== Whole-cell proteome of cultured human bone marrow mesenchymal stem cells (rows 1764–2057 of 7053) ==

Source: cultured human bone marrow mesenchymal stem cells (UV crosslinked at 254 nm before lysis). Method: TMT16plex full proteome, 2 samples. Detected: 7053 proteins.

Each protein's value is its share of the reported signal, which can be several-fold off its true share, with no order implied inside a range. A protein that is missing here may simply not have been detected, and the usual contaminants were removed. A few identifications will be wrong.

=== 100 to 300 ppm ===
Gene,Protein name
AACS,Acetoacetyl-CoA synthetase
AASS,"Alpha-aminoadipic semialdehyde synthase, mitochondrial"
ABCB7,"ATP-binding cassette sub-family B member 7, mitochondrial"
ABCF3,ATP-binding cassette sub-family F member 3
ABI1,Abl interactor 1
ACAD9,"Complex I assembly factor ACAD9, mitochondrial"
ACTR10,Actin-related protein 10
ADNP,Activity-dependent neuroprotector homeobox protein
ADRM1,Proteasomal ubiquitin receptor ADRM1
AEBP1,Adipocyte enhancer-binding protein 1
AGL,Glycogen debranching enzyme
AGO2,Protein argonaute-2
AHCYL1,S-adenosylhomocysteine hydrolase-like protein 1
AIDA,"Axin interactor, dorsalization-associated protein"
AKT1,RAC-alpha serine/threonine-protein kinase
AP2S1,AP-2 complex subunit sigma
APOL2,Apolipoprotein L2
APPL1,DCC-interacting protein 13-alpha
ARHGAP12,ARHGAP12 protein
ARHGAP35,Rho GTPase-activating protein 35
ARL1,ADP-ribosylation factor-like protein 1
ARMC8,"Armadillo repeat containing 8, isoform CRA_g"
ARMCX2,Armadillo repeat-containing X-linked protein 2
ASAP2,"Arf-GAP with SH3 domain, ANK repeat and PH domain-containing protein 2"
ASMTL,Probable bifunctional dTTP/UTP pyrophosphatase/methyltransferase protein
ATG7,Ubiquitin-like modifier-activating enzyme ATG7
ATP6AP1,"ATPase, H+ transporting, lysosomal accessory protein 1, isoform CRA_c"
BAX,Apoptosis regulator BAX
BAZ1A,Bromodomain adjacent to zinc finger domain protein 1A
BOD1L1,Biorientation of chromosomes in cell division protein 1-like 1
BPTF,Nucleosome-remodeling factor subunit BPTF
C11orf58,Small acidic protein
C1GALT1C1,C1GALT1-specific chaperone 1
CBR3,Carbonyl reductase [NADPH] 3
CBX5,Chromobox protein homolog 5
CCDC22,Coiled-coil domain-containing protein 22
CCDC80,Coiled-coil domain-containing protein 80
CCDC86,Coiled-coil domain-containing protein 86
CCZ1B,Vacuolar fusion protein CCZ1 homolog B
CDK16,Cyclin-dependent kinase 16
CDK7,Cyclin-dependent kinase 7
CHMP2B,Charged multivesicular body protein 2b
CHMP3,Charged multivesicular body protein 3
CLPX,"ATP-dependent clpX-like chaperone, mitochondrial"
CMAS,N-acylneuraminate cytidylyltransferase
CNOT3,CCR4-NOT transcription complex subunit 3
COG2,Conserved oligomeric Golgi complex subunit 2
COG3,Conserved oligomeric Golgi complex subunit 3
COG7,Conserved oligomeric Golgi complex subunit 7
COL3A1,Collagen alpha-1(III) chain
COMMD1,COMM domain-containing protein 1
COPS5,COP9 signalosome complex subunit 5
COX7A2,"Cytochrome c oxidase subunit 7A2, mitochondrial"
CPSF6,Cleavage and polyadenylation specificity factor subunit 6
CPT2,"Carnitine O-palmitoyltransferase 2, mitochondrial"
CRNKL1,Crooked neck-like protein 1
CRYZ,Quinone oxidoreductase
CSK,Tyrosine-protein kinase CSK
CSNK1A1,Casein kinase I isoform alpha
CTBP1,C-terminal-binding protein 1
CTNNBL1,Beta-catenin-like protein 1
CTSL,Procathepsin L
CUL4A,Cullin-4A
DARS2,"Aspartate--tRNA ligase, mitochondrial"
DCTD,Deoxycytidylate deaminase
DDX39A,ATP-dependent RNA helicase DDX39A
DHCR7,7-dehydrocholesterol reductase
DNAJA3,"DnaJ homolog subfamily A member 3, mitochondrial"
DRG2,Developmentally-regulated GTP-binding protein 2
ECHDC1,Ethylmalonyl-CoA decarboxylase
EDEM3,ER degradation-enhancing alpha-mannosidase-like protein 3
EEF2K,Eukaryotic elongation factor 2 kinase
EEFSEC,Selenocysteine-specific elongation factor
EFHD2,EF-hand domain-containing protein D2
EHBP1L1,EH domain-binding protein 1-like protein 1
EIF2B3,Translation initiation factor eIF2B subunit gamma
EIF2B5,Translation initiation factor eIF-2B subunit epsilon
EIF3F,Eukaryotic translation initiation factor 3 subunit F
EIF4A2,Eukaryotic initiation factor 4A-II
EIF4E,Eukaryotic translation initiation factor 4E
EIF6,Eukaryotic translation initiation factor 6
ELP3,Elongator complex protein 3
EMD,Emerin
EML1,Echinoderm microtubule-associated protein-like 1
EPN1,Epsin-1
EPS15,Epidermal growth factor receptor substrate 15
ERAP2,Endoplasmic reticulum aminopeptidase 2
ERCC6L,DNA excision repair protein ERCC-6-like
FAF1,FAS-associated factor 1
FKBP8,Peptidyl-prolyl cis-trans isomerase FKBP8
FNBP1,FNBP1 protein
FNTA,Protein farnesyltransferase/geranylgeranyltransferase type-1 subunit alpha
GATAD2A,Transcriptional repressor p66-alpha
GDI1,Rab GDP dissociation inhibitor alpha
GLT8D1,Glycosyltransferase 8 domain-containing protein 1
GMPPA,Mannose-1-phosphate guanylyltransferase regulatory subunit alpha
GNA11,Guanine nucleotide-binding protein subunit alpha-11
GPHN,Gephyrin
GPSM1,G-protein-signaling modulator 1
GRSF1,G-rich sequence factor 1
GTF3C4,General transcription factor 3C polypeptide 4
GTPBP1,GTP-binding protein 1
H1-10,Histone H1.10
H1-3,Histone H1.3
HACD3,Very-long-chain (3R)-3-hydroxyacyl-CoA dehydratase 3
HADH,"Hydroxyacyl-coenzyme A dehydrogenase, mitochondrial"
HCCS,Holocytochrome c-type synthase
HEXA,Beta-hexosaminidase
HLA-A,"HLA class I histocompatibility antigen, A alpha chain"
HNRNPH2,Heterogeneous nuclear ribonucleoprotein H2
HNRNPLL,Heterogeneous nuclear ribonucleoprotein L-like
HSD17B10,3-hydroxyacyl-CoA dehydrogenase type-2
HSPA13,Heat shock 70 kDa protein 13
HSPE1,"10 kDa heat shock protein, mitochondrial"
HTT,Huntingtin
ICE2,Little elongation complex subunit 2
IST1,IST1 homolog
ITCH,E3 ubiquitin-protein ligase Itchy homolog
KDM1A,Lysine-specific histone demethylase 1A
KDM3B,Lysine-specific demethylase 3B
KIAA1033,WASH complex subunit 7
KIF23,Kinesin-like protein
KPNA1,Importin subunit alpha-5
LAMA4,Laminin subunit alpha-4
LARP4B,La-related protein 4B
LARS2,"Leucine--tRNA ligase, mitochondrial"
LGALS3,Galectin-3
LIG3,DNA ligase 3
LNPEP,Leucyl-cystinyl aminopeptidase
LNPK,Endoplasmic reticulum junction formation protein lunapark
LRBA,Lipopolysaccharide-responsive and beige-like anchor protein
LSM6,U6 snRNA-associated Sm-like protein LSm6
LYPLAL1,Lysophospholipase-like protein 1
LZTFL1,Leucine zipper transcription factor-like protein 1
MAD1L1,Mitotic spindle assembly checkpoint protein MAD1
MAD2L1,Mitotic spindle assembly checkpoint protein MAD2A
MAGED1,Melanoma-associated antigen D1
MAP2K3,Dual specificity mitogen-activated protein kinase kinase 3
MAVS,Mitochondrial antiviral-signaling protein
MGAT2,"Alpha-1,6-mannosyl-glycoprotein 2-beta-N-acetylglucosaminyltransferase"
MICAL2,[F-actin]-monooxygenase MICAL2
MLKL,Mixed lineage kinase domain-like protein
MRE11A,Double-strand break repair protein MRE11A
MRPL1,Large ribosomal subunit protein uL1m
MRPL15,Large ribosomal subunit protein uL15m
MRPS18A,"28S ribosomal protein S18a, mitochondrial"
MRPS22,"28S ribosomal protein S22, mitochondrial"
MRPS23,Small ribosomal subunit protein mS23
MRPS26,Small ribosomal subunit protein mS26
MRPS27,"28S ribosomal protein S27, mitochondrial"
MRPS34,"28S ribosomal protein S34, mitochondrial"
MSTO1,Protein misato homolog 1
MTA1,Metastasis-associated protein MTA1
MVK,Mevalonate kinase
MYCBP2,E3 ubiquitin-protein ligase MYCBP2
MYG1,MYG1 exonuclease
MYO18A,Unconventional myosin-XVIIIa
NCOR1,Nuclear receptor corepressor 1
NFKB1,Nuclear factor NF-kappa-B p105 subunit
NHLRC2,NHL repeat-containing protein 2
NIP7,60S ribosome subunit biogenesis protein NIP7 homolog
NIPBL,Nipped-B-like protein
NMD3,60S ribosomal export protein NMD3
NOC2L,Nucleolar complex protein 2 homolog
NOL6,Nucleolar protein 6
NOP14,Nucleolar protein 14
NOP53,Ribosome biogenesis protein NOP53
NUF2,Kinetochore protein Nuf2
NUP160,Nuclear pore complex protein Nup160
OCRL,Inositol polyphosphate 5-phosphatase OCRL
OFD1,Centriole and centriolar satellite protein OFD1
OGFOD1,Prolyl 3-hydroxylase OGFOD1
OSTF1,Osteoclast-stimulating factor 1
OXA1L,Mitochondrial inner membrane protein OXA1L
PAF1,RNA polymerase II-associated factor 1 homolog
PAFAH1B2,Platelet-activating factor acetylhydrolase IB subunit alpha2
PAK1,Serine/threonine-protein kinase PAK 1
PANK4,4'-phosphopantetheine phosphatase
PCYT1A,Choline-phosphate cytidylyltransferase A
PCYT2,Ethanolamine-phosphate cytidylyltransferase
PI4K2A,Phosphatidylinositol 4-kinase type 2-alpha
PICALM,Phosphatidylinositol-binding clathrin assembly protein
PIN1,Peptidyl-prolyl cis-trans isomerase NIMA-interacting 1
PLCB4,"1-phosphatidylinositol 4,5-bisphosphate phosphodiesterase beta-4"
PNPLA6,Patatin-like phospholipase domain-containing protein 6
POGLUT1,Protein O-glucosyltransferase 1
POLR1B,DNA-directed RNA polymerase I subunit RPA2
PPAN-P2RY11,Protein PPAN-P2RY11
PPAT,Amidophosphoribosyltransferase
PRDX2,Peroxiredoxin-2
PRDX5,"Peroxiredoxin-5, mitochondrial"
PRKAA1,5'-AMP-activated protein kinase catalytic subunit alpha-1
PRKAG1,5'-AMP-activated protein kinase subunit gamma-1
PRKRA,Interferon-inducible double-stranded RNA-dependent protein kinase activator A
PRORP,Mitochondrial ribonuclease P catalytic subunit
PRPF3,U4/U6 small nuclear ribonucleoprotein Prp3
PRRC2A,Protein PRRC2A
PSMB1,Proteasome subunit beta type-1
PSME3,Proteasome activator complex subunit 3
PSMF1,Proteasome inhibitor PI31 subunit
PSPC1,Paraspeckle component 1
PTGS1,Prostaglandin G/H synthase 1
PTK2,Focal adhesion kinase 1
PUS1,tRNA pseudouridine synthase
RAB11FIP5,Rab11 family-interacting protein 5
RAE1,mRNA export factor RAE1
RANBP3,Ran-binding protein 3
RBM12B,RNA-binding protein 12B
RBM25,RNA-binding protein 25
RCC1,Regulator of chromosome condensation
RDH11,Retinol dehydrogenase 11
RELCH,RAB11-binding protein RELCH
RICTOR,Rapamycin-insensitive companion of mTOR
RIOK2,Serine/threonine-protein kinase RIO2
RMDN1,Regulator of microtubule dynamics protein 1
RP2,Protein XRP2
RPL32,60S ribosomal protein L32
RPL7L1,Ribosomal protein uL30-like
RPS21,Small ribosomal subunit protein eS21
RPS26,Small ribosomal subunit protein eS26
RRP1,Ribosomal RNA processing protein 1 homolog A
RRP9,U3 small nucleolar RNA-interacting protein 2
SASH1,SAM and SH3 domain-containing protein 1
SBNO1,Protein strawberry notch homolog 1
SCAF8,Protein SCAF8
SCRN1,Secernin-1
SCYL2,SCY1-like protein 2
SEC13,Protein SEC13 homolog
SEC23B,Protein transport protein Sec23B
SEC24A,Protein transport protein Sec24A
SEC24B,Protein transport protein Sec24B
SEC61A1,Protein transport protein Sec61 subunit alpha isoform 1
SEH1L,Nucleoporin SEH1
SH3PXD2A,SH3 and PX domain-containing protein 2A
SIL1,Nucleotide exchange factor SIL1
SLAIN2,SLAIN motif-containing protein 2
SLC25A12,"Electrogenic aspartate/glutamate antiporter SLC25A12, mitochondrial"
SLC25A22,Mitochondrial glutamate carrier 1
SLC25A5,ADP/ATP translocase 2
SLTM,SAFB-like transcription modulator
SMARCA2,SWI/SNF-related matrix-associated actin-dependent regulator of chromatin subfamily A member 2
SMARCA4,SWI/SNF-related matrix-associated actin-dependent regulator of chromatin subfamily A member 4
SNU13,NHP2-like protein 1
SNX12,Sorting nexin-12
SNX17,Sorting nexin-17
SNX27,Sorting nexin-27
SNX3,Sorting nexin-3
SORBS3,Vinexin
SRSF5,Serine/arginine-rich splicing factor 5
STRIP1,Striatin-interacting protein 1
STRN,Striatin
STXBP5,Syntaxin-binding protein 5
SUCLG1,"Succinate--CoA ligase [ADP/GDP-forming] subunit alpha, mitochondrial"
TAB1,TGF-beta-activated kinase 1 and MAP3K7-binding protein 1
TBC1D4,TBC1 domain family member 4
TBC1D9B,TBC1 domain family member 9B
TBK1,Serine/threonine-protein kinase TBK1
TCAF1,TRPM8 channel-associated factor 1
TCEA1,Transcription elongation factor A protein 1
TEX264,Testis-expressed protein 264
TFG,Protein TFG
THADA,tRNA (32-2'-O)-methyltransferase regulator THADA
THOC3,THO complex subunit 3
TIMP3,Metalloproteinase inhibitor 3
TNS2,Tensin-2
TOM1,Target of Myb1 membrane trafficking protein
TRA2A,Transformer-2 protein homolog alpha
TRAPPC8,Trafficking protein particle complex subunit 8
TSFM,"Elongation factor Ts, mitochondrial"
TST,Thiosulfate sulfurtransferase
TTC4,Tetratricopeptide repeat protein 4
TTI1,TELO2-interacting protein 1 homolog
TTLL12,Tubulin--tyrosine ligase-like protein 12
TUBB,Tubulin beta chain
TUBB3,Tubulin beta-3 chain
TXNL1,Thioredoxin-like protein 1
UBE4B,Ubiquitin conjugation factor E4 B
UBR1,E3 ubiquitin-protein ligase UBR1
UFD1L,Ubiquitin fusion degradation protein 1 homolog
UQCR10,Cytochrome b-c1 complex subunit 9
USP39,U4/U6.U5 tri-snRNP-associated protein 2
UTP11,Probable U3 small nucleolar RNA-associated protein 11
UTP25,U3 small nucleolar RNA-associated protein 25 homolog
VIRMA,Protein virilizer homolog
VPS11,"Vacuolar protein sorting 11 (Yeast), isoform CRA_a"
VPS53,Vacuolar protein sorting-associated protein 53 homolog
VWA8,von Willebrand factor A domain-containing protein 8
WDR75,WD repeat-containing protein 75
WLS,Protein wntless homolog
XRCC1,DNA repair protein XRCC1
YTHDF3,"YTH domain family, member 3, isoform CRA_a"
ZFYVE16,Zinc finger FYVE domain-containing protein 16
ZNF326,DBIRD complex subunit ZNF326
ZNF598,E3 ubiquitin-protein ligase ZNF598